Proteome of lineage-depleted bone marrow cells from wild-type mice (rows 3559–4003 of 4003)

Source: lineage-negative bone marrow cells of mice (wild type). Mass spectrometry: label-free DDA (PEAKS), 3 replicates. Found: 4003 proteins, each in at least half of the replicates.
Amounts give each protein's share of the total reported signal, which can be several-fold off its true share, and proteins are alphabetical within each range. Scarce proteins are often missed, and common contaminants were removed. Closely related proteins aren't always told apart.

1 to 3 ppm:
- Abcb6 (ATP-binding cassette sub-family B member 6)
- Abcc1 (Multidrug resistance-associated protein 1)
- Abhd11 (Abhydrolase domain containing 11 isoform CRA_b)
- Ache (Acetylcholinesterase)
- Acp6 (Lysophosphatidic acid phosphatase type 6)
- Afg3l1 (Mitochondrial inner membrane m-AAA protease component AFG3L1)
- Aftph (Aftiphilin)
- Agap2 (Arf-GAP with GTPase, ANK repeat and PH domain-containing protein 2)
- Agpat3 (1-acyl-sn-glycerol-3-phosphate acyltransferase gamma)
- Agpat5 (1-acyl-sn-glycerol-3-phosphate acyltransferase epsilon)
- Ahcyl2 (Putative adenosylhomocysteinase 3)
- Akap9 (A-kinase anchor protein 9)
- Akr1b10 (Aldo-keto reductase family 1 member B10 (aldose reductase))
- Akt2 (RAC-beta serine/threonine-protein kinase)
- Alcam (CD166 antigen)
- Ankrd10 (Ankyrin repeat domain-containing protein 10)
- Ap1g2 (AP-1 complex subunit gamma-like 2)
- Ap3s1 (AP-3 complex subunit sigma-1)
- Arfgap3 (ADP-ribosylation factor GTPase-activating protein 3)
- Arfrp1 (ADP-ribosylation factor-related protein 1)
- Arg1 (Arginase-1)
- Arsa (Arylsulfatase A)
- Atg4b (Cysteine protease)
- Atp2c1 (Calcium-transporting ATPase)
- Atxn2 (Ataxin-2)
- B3gnt8 (UDP-GlcNAc:betaGal beta-1,3-N-acetylglucosaminyltransferase 8)
- Bcas2 (Pre-mRNA-splicing factor SPF27)
- Bckdha (2-oxoisovalerate dehydrogenase subunit alpha)
- Bcs1l (Mitochondrial chaperone BCS1)
- Bnip2 (BCL2/adenovirus E1B 19 kDa protein-interacting protein 2)
- Brd1 (Bromodomain-containing protein 1)
- Bsdc1 (BSD domain-containing protein 1)
- Btd (Biotinidase)
- Cactin (Splicing factor Cactin)
- Camkk2 (Calcium/calmodulin-dependent protein kinase kinase 2)
- Cblb (Casitas B-lineage lymphoma b)
- Ccdc22 (Coiled-coil domain-containing protein 22)
- Ccdc6 (Coiled-coil domain-containing protein 6)
- Ccdc93 (Coiled-coil domain-containing protein 93)
- Ccl6 (C-C motif chemokine 6)
- Cdc23 (CDC23 (Cell division cycle 23 yeast homolog) isoform CRA_a)
- Cdk19 (Cyclin-dependent kinase 19)
- Cdk4 (Cyclin-dependent kinase 4)
- Cemip2 (Cell surface hyaluronidase)
- Clec4a (C-type lectin domain family 4 member A)
- Cmc2 (COX assembly mitochondrial protein)
- Cnpy4 (Protein canopy homolog 4)
- Cntrl (Centriolin)
- Cog2 (Conserved oligomeric Golgi complex subunit 2)
- Cog5 (Conserved oligomeric Golgi complex subunit 5)
- Col13a1 (Collagen alpha-1(XIII) chain)
- Comt (Catechol O-methyltransferase)
- Cope (Coatomer subunit epsilon)
- Coq3 (Ubiquinone biosynthesis O-methyltransferase, mitochondrial)
- Cox17 (Cytochrome c oxidase copper chaperone)
- Cryl1 (Lambda-crystallin homolog)
- Ctc1 (CST complex subunit CTC1)
- Ctnna1 (Catenin alpha-1)
- Cul4a (Cullin-4A)
- Cxxc1 (CXXC-type zinc finger protein 1)
- Cyb5r1 (NADH-cytochrome b5 reductase 1)
- Dcakd (Dephospho-CoA kinase domain-containing protein)
- Ddx3y (ATP-dependent RNA helicase DDX3Y)
- Dgke (Diacylglycerol kinase epsilon)
- Diaph3 (Protein diaphanous homolog 3)
- Dlgap4 (Disks large-associated protein 4)
- E2f4 (Transcription factor E2F4)
- Eif2b1 (Translation initiation factor eIF2B subunit alpha)
- Eif2d (Eukaryotic translation initiation factor 2D)
- Eif2s3y (Eukaryotic translation initiation factor 2 subunit 3, Y-linked)
- Eif4a2 (Eukaryotic initiation factor 4A-II)
- Elmo2 (Engulfment and cell motility protein 2)
- Elmsan1 (ELM2 and Myb/SANT-like domain-containing 1)
- Espl1 (Separin)
- Exog (Nuclease EXOG, mitochondrial)
- Eya3 (Eyes absent homolog)
- Fam32a (Protein FAM32A)
- Foxo3 (Forkhead box protein O3)
- Fyttd1 (UAP56-interacting factor)
- Gabpb1 (GA-binding protein subunit beta-1)
- Gcat (2-amino-3-ketobutyrate coenzyme A ligase, mitochondrial)
- Gemin2 (Gem-associated protein 2)
- Gm45736 (Predicted gene 45736)
- Gmeb1 (Glucocorticoid modulatory element-binding protein 1)
- Gmfb (Glia maturation factor beta)
- Gng12 (Guanine nucleotide-binding protein subunit gamma)
- Gnl3l (Guanine nucleotide-binding protein-like 3-like protein)
- Golga3 (Golgin subfamily A member 3)
- Gorasp1 (Golgi reassembly-stacking protein 1)
- Gpd1 (Glycerol-3-phosphate dehydrogenase)
- Gripap1 (GRIP1-associated protein 1)
- Gtf3c2 (General transcription factor 3C polypeptide 2)
- H2-DMa (Class II histocompatibility antigen M alpha chain)
- H2-T23 (H-2 class I histocompatibility antigen, D-37 alpha chain)
- Haao (3-hydroxyanthranilate 3,4-dioxygenase)
- Hdac3 (Histone deacetylase 3)
- Hdac6 (Histone deacetylase 6)
- Hdhd2 (Haloacid dehalogenase-like hydrolase domain-containing protein 2)
- Heatr5b (HEAT repeat-containing protein 5B)
- Hmgcs1 (Hydroxymethylglutaryl-CoA synthase, cytoplasmic)
- Hnrnpdl (Heterogeneous nuclear ribonucleoprotein D-like)
- Hps5 (BLOC-2 complex member HPS5)
- Hspbp1 (Hsp70-binding protein 1)
- Iap (IgE-binding protein)
- Icam1 (Intercellular adhesion molecule 1)
- Ifi204 (Interferon-activable protein 204)
- Igkv4-53 (Immunoglobulin kappa variable 4-53)
- Inpp4a (Type I inositol 3 4-bisphosphate 4-phosphatase)
- Ints10 (Integrator complex subunit 10)
- Ints4 (Integrator complex subunit 4)
- Iqsec1 (IQ motif and SEC7 domain-containing protein 1)
- Irak4 (Interleukin-1 receptor-associated kinase 4)
- Irf5 (Interferon regulatory factor 5)
- Isoc2a (Isochorismatase domain-containing protein 2A)
- Itgb1bp1 (Integrin beta-1-binding protein 1)
- Itprip (Inositol 1,4,5-trisphosphate receptor-interacting protein)
- Kansl3 (KAT8 regulatory NSL complex subunit 3)
- Kcmf1 (E3 ubiquitin-protein ligase KCMF1)
- Kdm1b (Lysine-specific histone demethylase 1B)
- Keap1 (Kelch-like ECH-associated protein 1)
- Kiaa2013 (Uncharacterized protein KIAA2013)
- Kif20a (Kinesin-like protein KIF20A)
- Kif21b (Kinesin-like protein KIF21B)
- Kif22 (Kinesin-like protein KIF22)
- Kif23 (Kinesin-like protein KIF23)
- Klf13 (Krueppel-like factor 13)
- Kmt2a (Histone-lysine N-methyltransferase 2A)
- Kpna6 (Importin subunit alpha)
- Kri1 (Protein KRI1 homolog)
- Kti12 (Protein KTI12 homolog)
- Lamc1 (Laminin subunit gamma-1)
- Lancl2 (LanC-like protein 2)
- Lat (Linker for activation of T-cells family member 1)
- Lck (Proto-oncogene tyrosine-protein kinase LCK)
- Lman2l (VIP36-like protein)
- Lnpk (Endoplasmic reticulum junction formation protein lunapark)
- Lrrc25 (Leucine-rich repeat-containing protein 25)
- Lsg1 (Large subunit GTPase 1 homolog)
- Ly75 (Lymphocyte antigen 75)
- Lyst (Lysosomal-trafficking regulator)
- Malt1 (Mucosa-associated lymphoid tissue lymphoma translocation protein 1 homolog)
- Man1a2 (Mannosyl-oligosaccharide 1,2-alpha-mannosidase IB)
- Map7d1 (MAP7 domain-containing protein 1)
- Mapk9 (Mitogen-activated protein kinase 9)
- Mdp1 (Magnesium-dependent phosphatase 1)
- Med12 (Mediator of RNA polymerase II transcription subunit 12)
- Med23 (Mediator of RNA polymerase II transcription subunit 23)
- Med24 (Mediator of RNA polymerase II transcription subunit 24)
- Mef2d (Myocyte-specific enhancer factor 2D)
- Mettl13 (eEF1A lysine and N-terminal methyltransferase)
- Mfsd1 (Lysosomal dipeptide transporter MFSD1)
- Mgat5 (Alpha-1,6-mannosylglycoprotein 6-beta-N-acetylglucosaminyltransferase A)
- Mlh1 (DNA mismatch repair protein Mlh1)
- Mllt1 (Btk-PH-domain binding protein)
- Mospd2 (Motile sperm domain-containing protein 2)
- Mov10 (Putative helicase MOV-10)
- Mrpl1 (Large ribosomal subunit protein uL1m)
- Mrpl12 (Large ribosomal subunit protein bL12m)
- Mrpl22 (Large ribosomal subunit protein uL22m)
- Mrpl37 (Large ribosomal subunit protein mL37)
- Mrpl58 (Immature colon carcinoma transcript 1 isoform CRA_c)
- Mrps31 (Small ribosomal subunit protein mS31)
- mt-Nd2 (NADH-ubiquinone oxidoreductase chain 2)
- Mtch1 (Mitochondrial carrier homolog 1)
- Mtfr1l (Mitochondrial fission regulator 1-like)
- Mtif2 (Translation initiation factor IF-2, mitochondrial)
- Myo1a (Unconventional myosin-Ia)
- Myo6 (Unconventional myosin-VI)
- Naa10 (N-alpha-acetyltransferase 10)
- Naa16 (N-alpha-acetyltransferase 16, NatA auxiliary subunit)
- Naa50 (N-alpha-acetyltransferase 50)
- Naf1 (H/ACA ribonucleoprotein complex non-core subunit NAF1)
- Naip2 (Baculoviral IAP repeat-containing protein 1b)
- Ncoa3 (Nuclear receptor coactivator)
- Ndufa7 (NADH dehydrogenase [ubiquinone] 1 alpha subcomplex subunit 7)
- Ndufb10 (NADH dehydrogenase [ubiquinone] 1 beta subcomplex subunit 10)
- Ndufs8 (NADH dehydrogenase [ubiquinone] iron-sulfur protein 8, mitochondrial)
- Nelfb (Negative elongation factor B)
- Nemp1 (Nuclear envelope integral membrane protein 1)
- Nfatc1 (Nuclear factor of activated T-cells c1 isoform IA-IXS)
- Nmt2 (Glycylpeptide N-tetradecanoyltransferase)
- Nsmaf (Protein FAN)
- Ntpcr (Cancer-related nucleoside-triphosphatase homolog)
- Oga (Protein O-GlcNAcase)
- Orc1 (Origin recognition complex subunit 1)
- Orc2 (Origin recognition complex subunit 2)
- Orm1 (Alpha-1-acid glycoprotein 1)
- Osbpl1a (Oxysterol-binding protein-related protein 1)
- Pak1 (Serine/threonine-protein kinase PAK 1)
- Pals2 (Protein PALS2)
- Parp10 (Protein mono-ADP-ribosyltransferase PARP10)
- Pcbp3 (Poly(rC)-binding protein 3)
- Pcyt2 (Ethanolamine-phosphate cytidylyltransferase)
- Pdzd2 (PDZ domain-containing 2)
- Pfkfb4 (6-phosphofructo-2-kinase/fructose-2,6-bisphosphatase 4)
- Pgap1 (GPI inositol-deacylase)
- Phf23 (PHD finger protein 23)
- Pip5k1a (Phosphatidylinositol 4-phosphate 5-kinase type-1 alpha)
- Pirb (Paired immunoglobulin-like receptor B)
- Pls1 (Plastin-1)
- Plxna4 (Plexin-A4)
- Plxnb2 (Plexin-B2)
- Pofut2 (GDP-fucose protein O-fucosyltransferase 2)
- Polb (DNA polymerase beta)
- Pole2 (DNA polymerase epsilon subunit)
- Ppp1r12c (Protein phosphatase 1 regulatory subunit 12C)
- Ppp2r1b (Serine/threonine-protein phosphatase 2A 65 kDa regulatory subunit A beta isoform)
- Ppp3cb (Serine/threonine-protein phosphatase)
- Ppp4c (Serine/threonine-protein phosphatase 4 catalytic subunit)
- Ppp4r3b (Serine/threonine-protein phosphatase 4 regulatory subunit 3B)
- Praf2 (PRA1 family protein 2)
- Prkcq (Protein kinase C)
- Prune1 (Exopolyphosphatase PRUNE1)
- Qtrt1 (Queuine tRNA-ribosyltransferase catalytic subunit 1)
- Qtrt2 (Queuine tRNA-ribosyltransferase accessory subunit 2)
- Rab43 (Ras-related protein Rab-43)
- Rab4b (Ras-related protein Rab-4B)
- Rad23a (Rad23a protein)
- Ralgapa1 (Ral GTPase-activating protein subunit alpha-1)
- Rapgef2 (Rap guanine nucleotide exchange factor 2)
- Rasa4 (Ras GTPase-activating protein 4)
- Rassf5 (Ras association domain-containing protein 5)
- Rbl1 (Retinoblastoma-like protein 1)
- Rbm34 (RNA-binding protein 34)
- Rcn1 (Reticulocalbin-1)
- Rhot1 (Mitochondrial Rho GTPase 1)
- Ripor1 (Rho family-interacting cell polarization regulator 1)
- Rnf25 (E3 ubiquitin-protein ligase RNF25)
- Rngtt (mRNA-capping enzyme)
- Rps6kb1 (Ribosomal protein S6 kinase beta-1)
- Rreb1 (Ras-responsive element-binding protein 1)
- Rsbn1l (MCG120108 isoform CRA_a)
- Rtf2 (Replication termination factor 2)
- Rtn4ip1 (NAD(P)H oxidoreductase RTN4IP1, mitochondrial)
- RTRAF (RNA transcription, translation and transport factor protein)
- Saal1 (Protein SAAL1)
- Scamp4 (Secretory carrier-associated membrane protein 4)
- Sccpdh (Saccharopine dehydrogenase-like oxidoreductase)
- Sde2 (Splicing regulator SDE2)
- Sdr39u1 (Epimerase family protein SDR39U1)
- Sema3b (Semaphorin-3B)
- Sema4d (Semaphorin-4D)
- Serhl (Serine hydrolase-like protein)
- Serpina3b (Serine protease inhibitor A3B)
- Sf3b6 (Splicing factor 3B subunit 6)
- Sgk3 (MCG131353 isoform CRA_b)
- Slc12a9 (Solute carrier family 12 member 9)
- Slu7 (Pre-mRNA-splicing factor SLU7)
- Smad1 (Mothers against decapentaplegic homolog)
- Smarcal1 (SWI/SNF-related matrix-associated actin-dependent regulator of chromatin subfamily A-like protein 1)
- Sptbn4 (Spectrin beta chain)
- St6gal1 (Beta-galactoside alpha-2,6-sialyltransferase 1)
- Stx11 (Syntaxin-11)
- Stx3 (Syntaxin-3)
- Stx5 (Syntaxin-5)
- Suds3 (Sin3 histone deacetylase corepressor complex component SDS3)
- Taf3 (Transcription initiation factor TFIID subunit 3)
- Tarbp1 (tRNA (guanosine(18)-2'-O)-methyltransferase TARBP1)
- Tbc1d17 (TBC1 domain family member 17)
- Tbcd (Tubulin-specific chaperone D)
- Tbce (Tubulin-specific chaperone E)
- Tdrd3 (Tudor domain-containing protein 3)
- Terf2ip (Telomeric repeat-binding factor 2-interacting protein 1)
- Tex15 (Testis-expressed protein 15)
- Tex2 (Testis-expressed protein 2)
- Tfeb (Transcription factor EB)
- Tgoln1 (Trans-Golgi network integral membrane protein 1)
- Tiam1 (Rho guanine nucleotide exchange factor TIAM1)
- Tinagl1 (Tubulointerstitial nephritis antigen-like)
- Tlk2 (Serine/threonine-protein kinase tousled-like 2)
- Tmcc2 (Transmembrane and coiled-coil domains protein 2)
- Tor1a (Torsin-1A)
- Tpk1 (Thiamine pyrophosphokinase 1)
- Tpst2 (Protein-tyrosine sulfotransferase 2)
- Trabd (TraB domain-containing protein)
- Trappc9 (Trafficking protein particle complex subunit 9)
- Trim32 (E3 ubiquitin-protein ligase TRIM32)
- Trim56 (E3 ubiquitin-protein ligase TRIM56)
- Trim65 (E3 ubiquitin-protein ligase TRIM65)
- Trip11 (Thyroid hormone receptor interactor 11)
- Trmt11 (tRNA (guanine(10)-N(2))-methyltransferase TRMT11)
- Trmt5 (tRNA (guanine(37)-N(1))-methyltransferase)
- Tsg101 (Tumor susceptibility gene 101 protein)
- Ttc5 (Tetratricopeptide repeat protein 5)
- Tyk2 (Non-receptor tyrosine-protein kinase TYK2)
- Tyw1 (S-adenosyl-L-methionine-dependent tRNA 4-demethylwyosine synthase TYW1)
- Uba3 (NEDD8-activating enzyme E1 catalytic subunit)
- Ube2l6 (Ubiquitin/ISG15-conjugating enzyme E2 L6)
- Ube3a (Ubiquitin-protein ligase E3A)
- Ubr1 (E3 ubiquitin-protein ligase UBR1)
- Utp25 (U3 small nucleolar RNA-associated protein 25 homolog)
- Vbp1 (Prefoldin subunit 3)
- Vezf1 (Vascular endothelial zinc finger 1)
- Vipas39 (Spermatogenesis-defective protein 39 homolog)
- Vkorc1l1 (Vitamin K epoxide reductase complex subunit 1-like protein 1)
- Washc5 (WASH complex subunit 5)
- Wdr37 (WD repeat-containing protein 37)
- Wdr6 (tRNA (34-2'-O)-methyltransferase regulator WDR6)
- Wdr70 (WD repeat-containing protein 70)
- Wdr74 (WD repeat-containing protein 74)
- Wipi2 (WD repeat domain phosphoinositide-interacting protein 2)
- Wwp2 (E3 ubiquitin-protein ligase)
- Xpc (DNA repair protein complementing XP-C cells homolog)
- Xpnpep3 (Xaa-Pro aminopeptidase 3)
- Xpo4 (Exportin-4)
- Xpot (Exportin-T)
- Yars2 (Tyrosine--tRNA ligase, mitochondrial)
- Zfc3h1 (Zinc finger C3H1-type-containing)
- Zfhx3 (Zinc finger homeobox protein 3)
- Zfp384 (Zinc finger protein 384)
- Zfp740 (Zinc finger protein 740)
- Zmym3 (Zinc finger MYM-type protein 3)
- Znf598 (E3 ubiquitin-protein ligase ZNF598)
- Znf800 (Zinc finger protein 800)

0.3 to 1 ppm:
- Abcb1a (ATP-dependent translocase ABCB1)
- Acsl3 (Fatty acid CoA ligase Acsl3)
- Adamts3 (A disintegrin-like and metallopeptidase (reprolysin type) with thrombospondin type 1 motif 3)
- Adgre5 (Adhesion G protein-coupled receptor E5)
- Agfg2 (Arf-GAP domain and FG repeat-containing protein 2)
- Akap11 (A kinase (PRKA) anchor protein 11)
- Anpep (Aminopeptidase N)
- Arb2a (Cotranscriptional regulator ARB2A)
- Arf1 (ADP-ribosylation factor 1)
- Arhgap26 (Rho GTPase-activating protein 26)
- Ark2n (Protein ARK2N)
- Atp5pf (ATP synthase peripheral stalk subunit F6, mitochondrial)
- Atxn10 (Ataxin-10)
- Baiap2 (Brain-specific angiogenesis inhibitor 1-associated protein 2)
- Bckdk (Branched-chain alpha-ketoacid dehydrogenase kinase)
- Brap (BRCA1-associated protein)
- Brd8 (Bromodomain-containing protein 8)
- Brpf1 (Peregrin)
- Bscl2 (Seipin)
- Cd55 (Complement decay-accelerating factor, GPI-anchored)
- Cenpc (Centromere protein C)
- Cep131 (Centrosomal protein of 131 kDa)
- Cep170 (Centrosomal protein of 170 kDa)
- Chd5 (Chromodomain-helicase-DNA-binding protein 5)
- Chuk (Inhibitor of nuclear factor kappa-B kinase subunit alpha)
- Cox15 (Heme A synthase COX15)
- Crebbp (CREB-binding protein)
- Dars2 (Aspartate--tRNA ligase, mitochondrial)
- Dym (Dymeclin)
- Eif4enif1 (Eukaryotic translation initiation factor 4E transporter)
- Enpp1 (Ectonucleotide pyrophosphatase/phosphodiesterase 1 isoform CRA_d)
- Ercc3 (General transcription and DNA repair factor IIH helicase/translocase subunit XPB)
- Ercc4 (DNA repair endonuclease XPF)
- Evi2a (Protein EVI2A)
- Fanci (Fanconi anemia group I protein homolog)
- Fcf1 (rRNA-processing protein FCF1 homolog)
- Fnta (Protein farnesyltransferase/geranylgeranyltransferase type-1 subunit alpha)
- Gba2 (Non-lysosomal glucosylceramidase)
- Gimap1 (GTPase IMAP family member 1)
- Gp6 (Platelet glycoprotein VI)
- Gpr107 (Protein GPR107)
- Gtf3c3 (General transcription factor IIIC polypeptide 3)
- Gxylt1 (Glucoside xylosyltransferase 1)
- Heatr5a (HEAT repeat-containing protein 5A)
- Heatr6 (HEAT repeat-containing protein 6)
- Helz (Probable helicase with zinc finger domain)
- Igf1r (Insulin-like growth factor 1 receptor)
- Ing3 (Inhibitor of growth protein)
- Irf4 (Interferon regulatory factor 4)
- Kdm3a (Lysine-specific demethylase 3A)
- Kdm5a (Lysine-specific demethylase 5A)
- Kif2c (Kinesin-like protein KIF2C)
- Man2a2 (Alpha-mannosidase 2x)
- Mbnl1 (Muscleblind-like protein 1)
- Mia2 (Melanoma inhibitory activity protein 2)
- Minpp1 (Multiple inositol polyphosphate phosphatase 1)
- Mospd3 (Motile sperm domain-containing protein 3)
- Msh3 (DNA mismatch repair protein Msh3)
- Mtmr14 (Phosphatidylinositol-3,5-bisphosphate 3-phosphatase MTMR14)
- Myo15a (Unconventional myosin-XV)
- Nsd3 (Histone-lysine N-methyltransferase NSD3)
- Ocrl (Inositol polyphosphate 5-phosphatase OCRL)
- Orc3 (Origin recognition complex subunit 3)
- Patz1 (POZ (BTB) and AT hook-containing zinc finger 1)
- Paxip1 (PAX-interacting protein 1)
- Pef1 (Peflin)
- Pfkfb3 (6-phosphofructo-2-kinase/fructose-2 6-biphosphatase 3 splice variant 1)
- Pgghg (Protein-glucosylgalactosylhydroxylysine glucosidase)
- Pgs1 (CDP-diacylglycerol--glycerol-3-phosphate 3-phosphatidyltransferase mitochondrial)
- Phkb (Phosphorylase b kinase regulatory subunit beta)
- Pisd (Phosphatidylserine decarboxylase proenzyme, mitochondrial)
- Plcd3 (1-phosphatidylinositol 4,5-bisphosphate phosphodiesterase delta-3)
- Plcg1 (Phosphoinositide phospholipase C)
- Prkag1 (5'-AMP-activated protein kinase subunit gamma-1)
- Prr14 (Proline-rich protein 14)
- Ptges2 (Prostaglandin E synthase 2)
- Ptpn9 (Tyrosine-protein phosphatase non-receptor type 9)
- Pxylp1 (2-phosphoxylose phosphatase 1)
- Pycr1 (Pyrroline-5-carboxylate reductase 1, mitochondrial)
- Rab11fip1 (Rab11 family-interacting protein 1)
- Rars2 (Probable arginine--tRNA ligase, mitochondrial)
- Rbmx2 (RNA-binding motif protein, X-linked 2)
- Rgs10 (Regulator of G-protein signaling 10)
- Rpap1 (RNA polymerase II-associated protein 1)
- Rsbn1 (Lysine-specific demethylase 9)
- Rsrc1 (Serine/Arginine-related protein 53)
- Selenoo (Protein adenylyltransferase SelO, mitochondrial)
- Setdb1 (Histone-lysine N-methyltransferase)
- Shoc2 (Leucine-rich repeat protein SHOC-2)
- Siglec10 (Sialic acid-binding Ig-like lectin 10)
- Slc18a2 (Synaptic vesicular amine transporter)
- Slc35b1 (Solute carrier family 35 member B1)
- Slc35e1 (Solute carrier family 35 member E1)
- Spg21 (Maspardin)
- Srd5a3 (Polyprenal reductase)
- Sugp1 (SURP and G-patch domain-containing protein 1)
- Tada2b (Transcriptional adapter)
- Tfdp1 (Transcription factor Dp-1)
- Tnfaip8 (Tumor necrosis factor alpha-induced protein 8)
- Tns1 (Tensin 1)
- Topbp1 (DNA topoisomerase 2-binding protein 1)
- Traf3ip3 (TRAF3 interacting protein 3)
- Ubash3b (Ubiquitin-associated and SH3 domain-containing protein B)
- Vps41 (Vacuolar protein sorting-associated protein 41 homolog)
- Wrn (Werner syndrome ATP-dependent helicase homolog)
- Zdhhc13 (Palmitoyltransferase ZDHHC13)
- Zfx (Zinc finger X-chromosomal protein)

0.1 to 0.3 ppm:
- Actr10 (Actin-related protein 10)
- Bahcc1 (BAH and coiled-coil domain-containing protein 1)
- Cstf2t (Cleavage stimulation factor subunit 2 tau variant)
- Emilin2 (EMILIN-2)
- H2ac11 (Histone H2A type 1-G)
- H2ac12 (Histone H2A type 1-H)
- H2ac13 (Histone H2A type 1-I)
- H2ac15 (Histone H2A type 1-K)
- H2ac4 (Histone H2A type 1-B)
- H2ac6 (Histone H2A type 1-C)
- H2ac7 (Histone H2A type 1-D)
- H2ac8 (Histone H2A type 1-E)
- Hist1h2af (Histone H2A type 1-F)
- Hist1h2an (Histone H2A type 1-N)
- Hist1h2ao (Histone H2A type 1-O)
- Hist1h2ap (Histone H2A type 1-P)
- Ints2 (Integrator complex subunit 2)
- Ipo4 (Importin-4)
- Itpr2 (Inositol 1,4,5-trisphosphate-gated calcium channel ITPR2)
- Pank4 (4'-phosphopantetheine phosphatase)
- Ppp4r1 (Serine/threonine-protein phosphatase 4 regulatory subunit 1)
- Tsc1 (Hamartin)
- Usp34 (Ubiquitin carboxyl-terminal hydrolase 34)
- Wdr73 (Integrator complex assembly factor WDR73)